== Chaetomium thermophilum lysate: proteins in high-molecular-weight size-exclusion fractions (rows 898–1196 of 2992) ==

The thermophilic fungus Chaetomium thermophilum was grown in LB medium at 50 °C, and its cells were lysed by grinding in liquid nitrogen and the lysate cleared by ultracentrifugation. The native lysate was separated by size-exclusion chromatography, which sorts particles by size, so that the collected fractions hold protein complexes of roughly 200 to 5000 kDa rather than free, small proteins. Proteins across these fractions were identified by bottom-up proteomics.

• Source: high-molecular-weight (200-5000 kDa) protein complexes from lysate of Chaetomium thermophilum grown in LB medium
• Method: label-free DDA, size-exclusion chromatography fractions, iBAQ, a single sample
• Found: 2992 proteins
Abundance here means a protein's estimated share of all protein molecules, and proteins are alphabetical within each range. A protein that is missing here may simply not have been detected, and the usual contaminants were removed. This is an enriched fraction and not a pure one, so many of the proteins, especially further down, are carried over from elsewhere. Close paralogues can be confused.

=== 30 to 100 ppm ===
GTP:AMP phosphotransferase, mitochondrial (ADK2); DASH complex subunit ASK1 (ASK1); Probable cytosolic iron-sulfur protein assembly protein 1 (CIA1); Uncharacterized protein (CTHT_0001040); Putative antiviral protein (CTHT_0001720); Pumilio domain-containing protein (CTHT_0002090); PSP1 C-terminal domain-containing protein (CTHT_0002170); Urease accessory protein ureG-like protein (CTHT_0002190); PRKR-interacting protein 1 (CTHT_0002440); Cyclin dependent-like protein (CTHT_0002560); Ribosomal RNA-processing protein 42 (CTHT_0002870); DNA 5'-3' helicase (CTHT_0002930); Uncharacterized protein (CTHT_0003040); Trafficking protein particle complex subunit (CTHT_0003220); SH3b domain-containing protein (CTHT_0004310); DNA-directed RNA polymerase III subunit RPC9 (CTHT_0004750); Uncharacterized protein (CTHT_0005190); Mitochondrial carnitine acetyltransferase-like protein (CTHT_0005440); tRNA wybutosine-synthesizing protein 4 (CTHT_0005830); Uncharacterized protein (CTHT_0005880); Sterol 24-C-methyltransferase (CTHT_0006340); Transcription initiation factor TFIID subunit 4 (CTHT_0006710).
Uncharacterized protein (CTHT_0006720); Uncharacterized protein (CTHT_0006770); CAP-Gly domain-containing protein (CTHT_0006840); Mitochondrial ribosomal protein s19-like protein (CTHT_0007620); EDC4-like protein pdc1 beta-propeller domain-containing protein (CTHT_0007720); Ribosomal RNA-processing protein 40 (CTHT_0008000); Uncharacterized protein (CTHT_0008050); RHO1 GDP-GTP exchange protein 1-like protein (CTHT_0008080); Ribosomal protein/NADH dehydrogenase domain-containing protein (CTHT_0008640); K Homology domain-containing protein (CTHT_0008720); 5'-3' exoribonuclease (CTHT_0008830); Pre-mRNA-splicing factor PRP46 (CTHT_0008910); SET domain-containing protein (CTHT_0008940); MMS19 nucleotide excision repair protein (CTHT_0009200); Replication factor C subunit 2 (CTHT_0009490); Uncharacterized protein (CTHT_0009870); Large ribosomal subunit protein uL2m (CTHT_0009980); Uncharacterized protein (CTHT_0010130); Mitochondrial ribosomal protein s24-like protein (CTHT_0010550); Nuclear distribution protein (CTHT_0010570); Glutamine synthetase (CTHT_0010780); Citrate synthase (CTHT_0010810).
Glycine cleavage system P protein (CTHT_0010930); CCD97-like C-terminal domain-containing protein (CTHT_0011410); Putative pre-mRNA splicing factor (CTHT_0011550); Sm domain-containing protein (CTHT_0011670); PH domain-containing protein (CTHT_0011800); Transcription elongation factor Eaf N-terminal domain-containing protein (CTHT_0012450); Dienelactone hydrolase domain-containing protein (CTHT_0013300); Putative rho1 guanine nucleotide exchange factor (CTHT_0013450); Uncharacterized protein (CTHT_0013790); Ribosome quality control complex subunit 2 (CTHT_0014010); O-methyltransferase C-terminal domain-containing protein (CTHT_0014040); D-arabinono-1,4-lactone oxidase (CTHT_0014270); PARP-type domain-containing protein (CTHT_0014560); Putative cell fusion protein (CTHT_0014600); Raptor N-terminal CASPase-like domain-containing protein (CTHT_0014610); Acyl-CoA thioesterase-like protein (CTHT_0014910); Zinc-finger domain-containing protein (CTHT_0014920); Putative myosin type-2 heavy chain protein (CTHT_0014930); Putative calcium ion binding protein (CTHT_0015240); Nitrilase-like protein (CTHT_0015530); Large ribosomal subunit protein uL30m (CTHT_0015940); Prefoldin subunit 3 (CTHT_0016360).
DNA primase (CTHT_0016590); Histone chaperone (CTHT_0016890); U3 small nucleolar RNA-associated protein 22 (CTHT_0016900); Superkiller protein 3 (CTHT_0016910); Thiamine thiazole synthase (CTHT_0017160); mRNA-capping enzyme subunit beta (CTHT_0018180); DNA polymerase epsilon catalytic subunit (CTHT_0018940); Uncharacterized protein (CTHT_0019780); F-box domain-containing protein (CTHT_0019790); CUE domain-containing protein (CTHT_0020010); Actin-related protein 2/3 complex subunit 3 (CTHT_0020780); Uncharacterized protein (CTHT_0021510); DNA-directed RNA polymerase II subunit RPB9-like zinc ribbon domain-containing protein (CTHT_0021750); Putative sequence-specific DNA binding protein (CTHT_0022340); Exocyst complex component SEC15 (CTHT_0022530); Large ribosomal subunit protein mL67 (CTHT_0022730); mitogen-activated protein kinase (CTHT_0022860); Putative cell division cycle protein (CTHT_0022960); Class E vacuolar protein-sorting machinery protein HSE1 (CTHT_0022990); Protein kinase domain-containing protein (CTHT_0023190); ATP synthase subunit delta, mitochondrial (CTHT_0024170); Small COPII coat GTPase SAR1 (CTHT_0024190).
Ubiquitin thiolesterase-like protein (CTHT_0024430); Putative bud site selection protein (CTHT_0024600); Pre-mRNA-splicing factor SYF2 (CTHT_0024880); Ribosomal protein L1-like protein (CTHT_0024940); Filamentation protein (CTHT_0025140); WW domain-containing protein (CTHT_0025160); MIOS-like alpha-solenoid domain-containing protein (CTHT_0025440); non-specific serine/threonine protein kinase (CTHT_0025530); Conserved oligomeric Golgi complex subunit 1 (CTHT_0025570); Large ribosomal subunit protein mL43 (CTHT_0025660); UV excision repair protein RAD23 (CTHT_0025730); Protein FYV10 (CTHT_0025790); Putative resistance protein (CTHT_0025910); Uncharacterized protein (CTHT_0026060); Saccharopine dehydrogenase NADP binding domain-containing protein (CTHT_0026100); Large ribosomal subunit protein mL46 (CTHT_0026130); HMG box domain-containing protein (CTHT_0026170); TATA-binding protein-associated factor mot1 (CTHT_0026210); Uncharacterized protein (CTHT_0026340); CCHC-type domain-containing protein (CTHT_0026410); Uncharacterized protein (CTHT_0026470); Ran-specific GTPase-activating protein 1-like protein (CTHT_0026550).
Putative phosducin protein (CTHT_0026610); Phosphatase 2C-like protein (CTHT_0026620); Enhancer of mRNA-decapping protein 3 (CTHT_0026670); COP9 signalosome complex subunit 5 (CTHT_0026970); LAA1-like C-terminal TPR repeats domain-containing protein (CTHT_0027080); Putative ADP-ribosylation factor (CTHT_0027120); Exosome complex component RRP45 (CTHT_0027490); Terpene cyclase/mutase family member (CTHT_0027770); Putative GTP binding protein (CTHT_0027820); Chromo domain-containing protein (CTHT_0028380); cyclin-dependent kinase (CTHT_0028450); 5'-3' exoribonuclease 1 (CTHT_0028500); Single-stranded DNA binding protein 12k chain-like protein (CTHT_0028860); Large ribosomal subunit protein uL4m (CTHT_0028910); Xylanolytic transcriptional activator regulatory domain-containing protein (CTHT_0029070); Nucleolar protein 16 (CTHT_0029200); Ribosomal protein s13-like protein (CTHT_0029240); Acyl-CoA desaturase (CTHT_0029500); Putative ribosomal protein (CTHT_0029790); Eukaryotic translation initiation factor 5A (CTHT_0029800); Uncharacterized protein (CTHT_0030690); Large ribosomal subunit protein mL40 (CTHT_0031280).
SEC7 domain-containing protein (CTHT_0032010); RNA helicase-like protein (CTHT_0032380); Large ribosomal subunit protein mL44 (CTHT_0032460); Fatty acid hydroxylase domain-containing protein (CTHT_0032630); Squalene monooxygenase (CTHT_0032780); Peroxin-7 (CTHT_0033090); Bystin-like protein (CTHT_0033170); Uncharacterized protein (CTHT_0033390); Signal recognition particle subunit SRP68 (CTHT_0033730); Carnitine O-acetyltransferase, mitochondrial (CTHT_0034140); Cystathionine beta-lyase (CTHT_0034240); Golgi apparatus membrane protein tvp15-like protein (CTHT_0034500); Ribosomal protein (CTHT_0034790); Splicing factor 3a subunit 2-like protein (CTHT_0034960); Transcription initiation factor IIB (CTHT_0035020); RNA polymerase II degradation factor 1 (CTHT_0035110); non-specific serine/threonine protein kinase (CTHT_0035130); E3 ubiquitin-protein ligase CHIP (CTHT_0036200); Spindle assembly checkpoint component MAD1 (CTHT_0036630); Putative transcription factor (CTHT_0036900); Eukaryotic translation initiation factor eIF1a-like protein (CTHT_0037070); Protein kinase C-like (CTHT_0037100).
DNA-directed RNA polymerase-like protein (CTHT_0037150); E3 ubiquitin-protein ligase listerin (CTHT_0037220); Uncharacterized protein (CTHT_0037280); Putative pre-mRNA splicing protein (CTHT_0038140); Small nuclear ribonucleoprotein E (CTHT_0038260); UDENN domain-containing protein (CTHT_0039100); Uncharacterized protein (CTHT_0039200); DNA replication licensing factor MCM6 (CTHT_0039220); Pro-apoptotic serine protease NMA111 (CTHT_0039280); CTLH domain-containing protein (CTHT_0039350); AP complex subunit beta (CTHT_0039490); Proteasome maturation factor UMP1 (CTHT_0039520); Putative transcription factor (CTHT_0040440); Uncharacterized protein (CTHT_0040470); Putative tRNA (cytidine(32)/guanosine(34)-2'-O)-methyltransferase (CTHT_0040920); non-specific serine/threonine protein kinase (CTHT_0041130); Endosomal peripheral membrane protein (CTHT_0041720); Putative ADP-ribosylation factor (CTHT_0041850); Protein farnesyltransferase subunit beta (CTHT_0042280); Trafficking protein particle complex subunit 11 domain-containing protein (CTHT_0042850); NAD-dependent histone deacetylase-like protein (CTHT_0042890); Putative ribosomal protein (CTHT_0043860).
Uncharacterized protein (CTHT_0043870); Large ribosomal subunit protein bL33m (CTHT_0044030); Elongation factor 1 alpha-like protein (CTHT_0044210); Cytoplasmic 60S subunit biogenesis factor REI1 homolog (CTHT_0044240); RNA polymerase II transcription factor B subunit 2 (CTHT_0044720); Trafficking protein particle complex subunit 2-like protein (CTHT_0045180); Anthranilate synthase component I-like protein (CTHT_0045450); Beta-catenin-like protein 1 N-terminal domain-containing protein (CTHT_0045540); Tubulin gamma chain (CTHT_0046010); Glucosidase 2 subunit beta (CTHT_0046400); Putative sporulation-related protein (CTHT_0047720); Pantetheine-phosphate adenylyltransferase-like protein (CTHT_0047770); RING-14 protein (CTHT_0048250); NAD-dependent epimerase/dehydratase domain-containing protein (CTHT_0049530); Acyl carrier protein (CTHT_0050230); Transcription initiation factor TFIID-like protein (CTHT_0050490); AP-1 complex subunit mu-1-like protein (CTHT_0050570); Zn(2)-C6 fungal-type domain-containing protein (CTHT_0050850); Putative oxysterol binding protein (CTHT_0051110); RNA polymerase II transcriptional coactivator-like protein (CTHT_0051160); Putative hmp1 protein (CTHT_0051240); Uncharacterized protein (CTHT_0052210).
Protein BZZ1 (CTHT_0052420); Uncharacterized protein (CTHT_0053060); Uridine nucleosidase-like protein (CTHT_0053140); Probable 26S proteasome regulatory subunit p27 (CTHT_0053980); Peroxidase (CTHT_0054130); Carbohydrate kinase PfkB domain-containing protein (CTHT_0054230); Uncharacterized protein (CTHT_0054260); RRM domain-containing protein (CTHT_0054490); RNA polymerase II holoenzyme cyclin-like subunit (CTHT_0054800); Putative paired amphipathic helix protein (CTHT_0054930); Transcription initiation factor tfiid-like protein (CTHT_0055010); Uncharacterized protein (CTHT_0055160); DNA-directed RNA polymerase III subunit RPC6 (CTHT_0055360); Peptidyl-prolyl cis-trans isomerase (CTHT_0055370); Hemerythrin-like domain-containing protein (CTHT_0055400); Uncharacterized protein (CTHT_0055610); Uncharacterized protein (CTHT_0055930); Putative splicing factor (CTHT_0056140); WIBG Mago-binding domain-containing protein (CTHT_0056420); Ubiquinone biosynthesis monooxygenase-like protein (CTHT_0057100); Mediator of RNA polymerase II transcription subunit 14 (CTHT_0057660); Uncharacterized protein (CTHT_0058120).
Uncharacterized protein (CTHT_0058290); Putative COP9 signalosome protein (CTHT_0059120); amidase (CTHT_0059210); ATP phosphoribosyltransferase (CTHT_0059680); Putative exocyst complex component sec10 protein (CTHT_0059750); Putative GTP binding protein (CTHT_0059920); L-glutamate gamma-semialdehyde dehydrogenase (CTHT_0060010); Large ribosomal subunit protein mL54 (CTHT_0060210); Transcription initiation factor TFIID subunit 7-like protein (CTHT_0060220); Bromodomain associated domain-containing protein (CTHT_0060230); SH3 domain-containing protein (CTHT_0060360); LNS2/PITP domain-containing protein (CTHT_0060710); RNA polymerase II transcription factor B subunit 3 (CTHT_0060790); DNA-directed RNA polymerase RBP11-like dimerisation domain-containing protein (CTHT_0061440); DNA-directed DNA polymerase (CTHT_0061470); Mitochondrial ribosomal protein l7-like protein (CTHT_0062090); Putative ribosomal protein (CTHT_0062380); Glutamine synthetase (CTHT_0062540); Centractin (CTHT_0062690); Target of rapamycin complex subunit LST8 (CTHT_0062750); Btz domain-containing protein (CTHT_0062830); Uncharacterized protein (CTHT_0062840).
Mediator of RNA polymerase II transcription subunit 1 (CTHT_0063280); ubiquitinyl hydrolase 1 (CTHT_0063590); Uncharacterized protein (CTHT_0063810); U3 small nucleolar RNA-associated protein 15 C-terminal domain-containing protein (CTHT_0063870); Uncharacterized protein (CTHT_0064370); Transcription factor SWI6 (CTHT_0064820); Nucleoside diphosphate kinase (CTHT_0064950); Translation initiation factor (CTHT_0065560); rRNA processing protein (CTHT_0065800); ZW10 C-terminal helical domain-containing protein (CTHT_0066190); Uncharacterized protein (CTHT_0066420); Putative mitochondrial translation system protein (CTHT_0066440); Ubiquitin-like domain-containing protein (CTHT_0066710); tRNA N(3)-methylcytidine methyltransferase (CTHT_0066740); Uncharacterized protein (CTHT_0067090); Golgi apparatus membrane protein tvp38 (CTHT_0067240); Enolase (CTHT_0067300); WLM domain-containing protein (CTHT_0067320); Uncharacterized protein (CTHT_0067380); Protein transport protein sec16 (CTHT_0067660); DNA primase large subunit (CTHT_0068380); Uncharacterized protein (CTHT_0068880).
BAR domain-containing protein (CTHT_0069000); Cyclin-like domain-containing protein (CTHT_0069020); Uncharacterized protein (CTHT_0069290); Polyadenylation factor subunit 2 (CTHT_0069460); Midasin (CTHT_0069750); CHY-type domain-containing protein (CTHT_0069860); Putative ribosomal protein (CTHT_0069890); Translationally-controlled tumor protein homolog (CTHT_0070020); J domain-containing protein (CTHT_0070140); Vacuolar protein sorting-associated protein 21-like protein (CTHT_0070620); Pseudouridine synthase-like protein (CTHT_0070710); Membrane protein (Ptm1)-like protein (CTHT_0070800); Putative GTPase-activating protein (CTHT_0070910); Uncharacterized protein (CTHT_0071080); Pre-mRNA-splicing factor (CTHT_0071530); Serine-threonine protein kinase-like protein (CTHT_0071600); Large ribosomal subunit protein uL15/eL18 domain-containing protein (CTHT_0072180); Putative ubiquitin-protein (CTHT_0072900); SWI5-dependent HO expression protein 3 (CTHT_0073240); Putative cleavage and polyadenylation protein (CTHT_0073250); non-specific serine/threonine protein kinase (CTHT_0073340); GID complex catalytic subunit 2 (CTHT_0073600).
PhoD-like phosphatase domain-containing protein (CTHT_0073660); Peptidase C14 caspase domain-containing protein (CTHT_0074520); mRNA export factor GLE2 (GLE2); Mediator of RNA polymerase II transcription subunit 11 (MED11); Mediator of RNA polymerase II transcription subunit 16 (MED16); Mediator of RNA polymerase II transcription subunit 18 (MED18); Mediator of RNA polymerase II transcription subunit 5 (MED5); Mediator of RNA polymerase II transcription subunit 8 (MED8); Sulfate adenylyltransferase (MET3); Nucleolar GTP-binding protein 1 (NOG1); Nucleoporin NUP37 (NUP37); Phosphatidylserine decarboxylase proenzyme 2 (PSD2); Nucleoporin SEH1 (SEH1).